# 26S proteasome non-ATPase regulatory subunit 9 (Psmd9) in Mus musculus (entries 1 to 194 of 388)

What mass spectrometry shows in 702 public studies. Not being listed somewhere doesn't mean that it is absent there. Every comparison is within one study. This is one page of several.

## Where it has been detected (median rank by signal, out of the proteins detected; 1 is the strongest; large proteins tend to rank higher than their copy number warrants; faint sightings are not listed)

• full-grown oocytes  #260 of 3200 (2 studies)
• MII oocytes  #350 of 3800 (4 studies, 190 to 470)
• metaphase II oocytes  #240 of 1600 (1 study)
• late 1-cell embryo  #440 of 5200 (2 studies, 210 to 660)
• late 2-cell embryo  #450 of 5200 (2 studies, 190 to 700)
• 8-cell embryo  #270 of 1900 (4 studies, 260 to 400)
• 4-cell embryo  #260 of 1700 (4 studies, 200 to 420)
• mast cells  #520 of 6600 (1 study)
• 1-cell embryo  #290 of 2000 (2 studies, 220 to 360)
• morula  #320 of 2400 (4 studies, 280 to 460)
• oocytes  #300 of 2000 (8 studies, middle half 180 to 390)
• reticulocytes  #300 of 1900 (1 study)
• 2-cell embryo  #300 of 1800 (2 studies, 210 to 380)
• motor cortex  #330 of 2100 (1 study)
• germinal vesicle oocytes  #520 of 3800 (2 studies, 220 to 820)
• RAW264.7 cells (Mus musculus with Streptococcus suis)  #520 of 2800 (1 study)
• round spermatids  #790 of 6100 (2 studies, 710 to 880)
• macrophages  #780 of 5500 (2 studies, 670 to 900)
• pelvis  #890 of 6100 (1 study)
• cardiac outflow tract  #930 of 6200 (1 study)
• femur  #720 of 3700 (2 studies, 700 to 740)
• blastocyst  #770 of 4200 (5 studies, 560 to 1400)
• lens fiber cells  #580 of 2300 (1 study)
• neuroblastoma tumor  #1100 of 8200 (2 studies, 960 to 1200)
• pancreatic cancer organoids  #870 of 5100 (1 study)
• podocytes  #1100 of 7400 (1 study)
• forearm bone  #1000 of 6400 (1 study)
• RIL-175 cells  #560 of 1900 (1 study)
• immortalized bone marrow-derived macrophages  #850 of 4400 (5 studies, 630 to 980)
• sciatic nerve  #1000 of 6400 (5 studies, 610 to 1500)
• small cell lung cancer cells  #1000 of 5700 (1 study)
• CGR8 cells  #1000 of 6000 (1 study)
• renal proximal tubule cells  #610 of 2000 (1 study)
• mini-oocytes  #1000 of 6000 (1 study)
• MC3T3 cells  #300 of 480 (1 study)
• BMA3.1A7 cells  #1000 of 5500 (1 study)
• embryonic cerebral cortex  #1100 of 6200 (2 studies, 960 to 1200)
• oocytes and preimplantation embryos  #710 of 2600 (1 study)
• embryo  #1000 of 5400 (2 studies, 280 to 1800)
• Renca cells  #440 of 920 (1 study)
• C2C12 cells  #1100 of 6100 (2 studies)
• testis  #1100 of 5500 (8 studies, middle half 1000 to 1600)
• lung adenocarcinoma cells  #1100 of 5500 (1 study)
• MEF cells  #1000 of 5100 (1 study)
• pluripotent stem cells  #1200 of 7000 (1 study)
• CD8+ T cells  #1200 of 6500 (15 studies, middle half 1000 to 1600)
• dentate gyrus  #940 of 3800 (2 studies, 820 to 1000)
• Hepa 1-6 cells  #1200 of 6100 (2 studies, 980 to 1400)
• microglia  #1200 of 6100 (8 studies, middle half 1100 to 1700)
• gonadal adipose tissue  #1200 of 6400 (1 study)
• astrocytes  #1300 of 6800 (2 studies)
• peritoneal macrophages  #1300 of 6800 (1 study)
• left ventricle  #1100 of 4800 (5 studies, 1000 to 1600)
• bone marrow inflammatory monocytes  #1300 of 6700 (1 study)
• muscle-tendon junction  #930 of 3400 (1 study)
• gastrocnemius muscle  #930 of 3400 (4 studies, 700 to 1200)
• intestinal crypts  #1000 of 4100 (1 study)
• primary hepatocytes  #1100 of 4900 (2 studies, 560 to 1700)
• subcutaneous white adipose tissue  #1300 of 6100 (3 studies, 1200 to 1700)
• paw skin  #1300 of 6900 (2 studies, 1300 to 1400)
• glomeruli  #1600 of 9700 (1 study)
• pancreatic epithelial cells  #1200 of 5400 (1 study)
• cultured microglia  #1400 of 7000 (1 study)
• IMG microglial cells  #1500 of 7700 (2 studies, 1300 to 1600)
• alveolar type 2 cells  #1000 of 3700 (1 study)
• neocortex  #1200 of 5100 (1 study)
• thymus  #1500 of 7800 (3 studies, 670 to 1800)
• mIMCD-3 cells  #1200 of 5100 (2 studies, 1100 to 1300)
• T-cell blasts  #1100 of 4100 (1 study)
• gonadal white adipocytes  #1500 of 7600 (1 study)
• activated CD4+ T cells  #1200 of 4600 (2 studies, 910 to 1400)
• neural progenitor cells  #830 of 2400 (3 studies, 590 to 1100)
• splenic red pulp macrophages  #1400 of 6400 (1 study)
• soleus muscle  #1100 of 4200 (7 studies, 550 to 1300)
• right ventricle  #1200 of 4800 (4 studies, 1000 to 1500)
• quadriceps muscle  #970 of 3100 (3 studies, 760 to 1200)
• adipose tissue  #1400 of 6500 (1 study)
• RAW264.7 cells  #1300 of 5100 (4 studies, 1100 to 1600)
• spermatogonia  #1500 of 7300 (1 study)
• BV-2 cells  #1400 of 6000 (5 studies, 950 to 1800)
• glomerulus  #1300 of 5100 (4 studies, 1100 to 2700)
• spleen  #1400 of 6300 (12 studies, middle half 910 to 1700)
• C2C12 myotubes  #1100 of 3700 (4 studies, 740 to 2400)
• bEnd.3 cells  #1300 of 5300 (2 studies, 1200 to 1400)
• jejunum  #1300 of 5400 (3 studies, 1200 to 1400)
• brainstem  #1300 of 5000 (2 studies, 700 to 1800)
• skeletal muscle  #1100 of 3500 (14 studies, middle half 920 to 1400)
• liver  #1300 of 4800 (88 studies, middle half 1000 to 1700)
• MPC3 cells  #920 of 2500 (1 study)
• frontal cortex  #1300 of 5400 (2 studies, 1200 to 1500)
• olfactory bulb  #1100 of 3600 (3 studies, 750 to 1200)
• pancreatic cancer cells  #1500 of 7100 (1 study)
• nucleus accumbens  #1300 of 5400 (1 study)
• embryonic fibroblasts  #1300 of 5000 (25 studies, middle half 930 to 1600)
• Hoxb8-derived macrophages  #1300 of 5100 (2 studies, 950 to 1700)
• skin fibroblasts  #1400 of 5400 (1 study)
• hippocampal neurons  #1600 of 7300 (2 studies, 1400 to 1800)
• muscle stem cells  #1400 of 5900 (2 studies, 1400 to 1500)
• liver sinusoidal endothelial cells  #1500 of 6500 (1 study)
• large intestine  #1600 of 7300 (1 study)
• natural killer cells  #1300 of 4600 (2 studies)
• cancer-associated fibroblasts  #1400 of 5500 (1 study)
• abscess interface (Mus musculus with Staphylococcus aureus)  #900 of 2200 (1 study)
• pancreatic beta cells  #1000 of 2700 (2 studies, 530 to 1500)
• hematopoietic progenitor cells  #1600 of 6600 (1 study)
• cytotoxic T cells  #1600 of 6600 (5 studies, 1500 to 1900)
• ovary  #1600 of 6900 (2 studies, 950 to 2300)
• CD4+ T cells  #1600 of 6600 (8 studies, middle half 1400 to 2100)
• extensor digitorum longus muscle  #1100 of 3400 (2 studies)
• cortical cultures  #1000 of 2700 (2 studies, 340 to 1700)
• lung  #1500 of 5800 (17 studies, middle half 1300 to 1600)
• MutuDC cells  #1600 of 6400 (1 study)
• preCFU-E bone marrow progenitors  #1300 of 4400 (1 study)
• neural stem cells  #1300 of 4000 (3 studies, 1200 to 1600)
• blood plasma  #810 of 1700 (2 studies, 660 to 960)
• hepatoma cells  #1800 of 8600 (1 study)
• spermatocytes  #1700 of 7000 (1 study)
• immortalized macrophages  #1200 of 3400 (2 studies, 480 to 1900)
• hypothalamus  #1400 of 5000 (8 studies, middle half 1300 to 1500)
• orthotopic ovarian tumor  #610 of 930 (1 study)
• skin  #1500 of 5500 (2 studies, 1200 to 1800)
• ventral tegmental area  #1100 of 3200 (1 study)
• GT1-7 cells  #1200 of 3700 (1 study)
• lens  #1100 of 3100 (2 studies, 1000 to 1200)
• retina  #1300 of 4500 (10 studies, middle half 1000 to 1500)
• tibialis anterior muscle  #1000 of 2500 (2 studies, 790 to 1200)
• bone marrow  #1400 of 4400 (4 studies, 880 to 1600)
• kidney cortex  #860 of 1800 (1 study)
• epididymal white adipose tissue  #1400 of 4800 (5 studies, 920 to 2200)
• pancreatic ductal adenocarcinoma xenograft (Homo sapiens with Mus musculus)  #1100 of 2800 (1 study)
• pancreatic islets  #1800 of 7200 (4 studies, 1200 to 2000)
• intestine  #1800 of 7600 (3 studies, 840 to 2000)
• Pfa1 cells  #1300 of 4100 (1 study)
• preosteoclasts  #1600 of 5600 (1 study)
• bone marrow neutrophils  #1300 of 4000 (3 studies, 1200 to 1800)
• cerebral cortex  #1700 of 6300 (11 studies, middle half 1600 to 2100)
• striatum  #1600 of 5400 (8 studies, middle half 1400 to 2100)
• cerebellum  #1600 of 5500 (9 studies, middle half 1400 to 1800)
• small intestine  #1600 of 6000 (2 studies, 1100 to 2200)
• posterior presomitic mesoderm  #1800 of 7400 (1 study)
• prostate  #1200 of 3100 (2 studies, 1100 to 1300)
• midbrain  #1500 of 5100 (1 study)
• peritoneal mast cells  #1500 of 4700 (1 study)
• Paneth cells (Mus musculus with Salmonella enterica)  #1500 of 4600 (1 study)
• inhibitory forebrain neurons  #1300 of 3800 (1 study)
• lung tumor  #1500 of 5000 (2 studies, 1400 to 1700)
• retinal progenitor cells  #1500 of 4700 (1 study)
• tendon  #1300 of 3600 (1 study)
• 3T3-L1 adipocytes  #1200 of 3000 (1 study)
• blood progenitor cells  #2000 of 8300 (1 study)
• rectus femoris muscle  #1100 of 2700 (1 study)
• NIH-3T3 cells  #1500 of 4600 (8 studies, middle half 1000 to 1700)
• Paneth cells  #1500 of 4600 (1 study)
• calvaria  #1500 of 4600 (1 study)
• tail tendon  #1100 of 2300 (1 study)
• heart left ventricle  #1400 of 4200 (5 studies, 1200 to 3400)
• diaphragm  #1800 of 6100 (1 study)
• CT26 cells  #1000 of 2100 (1 study)
• aorta  #1500 of 4400 (3 studies, 1400 to 1500)
• stomach  #2000 of 7700 (3 studies, 1400 to 2000)
• somites  #2000 of 7500 (1 study)
• thoracic aorta  #2000 of 7900 (1 study)
• anterior presomitic mesoderm  #2000 of 7500 (1 study)
• spleen T cells  #1300 of 3300 (1 study)
• neural retina  #1800 of 6200 (2 studies, 1600 to 2000)
• type II pneumocytes  #920 of 1600 (1 study)
• B16-F10 cells  #2000 of 7400 (1 study)
• preMegE bone marrow progenitors  #1500 of 4200 (1 study)
• granulosa cells  #1300 of 3200 (1 study)
• cortical neurons  #1700 of 5200 (8 studies, middle half 1200 to 2200)
• heart  #1500 of 3900 (27 studies, middle half 1000 to 1700)
• activated T cells  #1100 of 2300 (1 study)
• induced regulatory T cells  #1400 of 3800 (1 study)
• left atrium  #1700 of 5300 (2 studies, 1300 to 2100)
• activated B cells  #2000 of 7800 (2 studies, 1900 to 2200)
• subcutaneous adipose tissue  #1800 of 6200 (2 studies, 860 to 2800)
• colon (Mus musculus with Citrobacter rodentium)  #1600 of 4700 (1 study)
• Neuro-2a cells  #2000 of 6900 (3 studies, 1300 to 2600)
• head  #1800 of 5800 (1 study)
• mammary tumor cells  #1200 of 2800 (2 studies, 1000 to 1400)
• NCU10K cells  #1400 of 3600 (1 study)
• peripheral nerve  #1300 of 2900 (1 study)
• muscle  #1400 of 3500 (2 studies, 1200 to 1600)
• tenocytes  #1900 of 6200 (1 study)
• brain  #1800 of 5500 (38 studies, middle half 1500 to 2200)
• hippocampus  #1600 of 4500 (35 studies, middle half 1200 to 1900)
• AML12 cells  #1500 of 4100 (3 studies, 1200 to 1600)
• calvarial osteoblasts  #1700 of 4800 (1 study)
• osteoclasts  #1400 of 3400 (1 study)
• kidney abscess (Mus musculus with Staphylococcus aureus)  #1100 of 2100 (1 study)
• synovial fluid cells  #1400 of 3100 (1 study)
• sperm  #1600 of 4200 (3 studies, 1400 to 1900)
• right atrium  #1800 of 5500 (2 studies, 1400 to 2200)
• kidney glomerulus  #2300 of 8800 (1 study)